Small molecules identified in raw honey by LC-MS/MS

Raw honey made by the western honey bee (Apis mellifera) was profiled by reversed-phase liquid chromatography with tandem mass spectrometry in positive ion mode. Compounds were named by matching fragment spectra to reference libraries. Honey carries plant-derived compounds from the nectar and resins the bees collect.

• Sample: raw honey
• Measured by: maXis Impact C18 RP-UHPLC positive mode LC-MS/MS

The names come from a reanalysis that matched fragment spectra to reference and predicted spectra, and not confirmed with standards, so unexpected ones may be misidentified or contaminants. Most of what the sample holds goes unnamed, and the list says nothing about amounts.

• 12-Hydroxyjasmonic acid
• 3-O-Methylquercetin
• Isosakuranetin
• Lumichrome
• Sakuranetin

Several identifications are plant flavonoids, including the flavanones sakuranetin and isosakuranetin and the methylated flavonol 3-O-methylquercetin, which bees can carry into honey from nectar and propolis. Lumichrome is a light-induced breakdown product of riboflavin.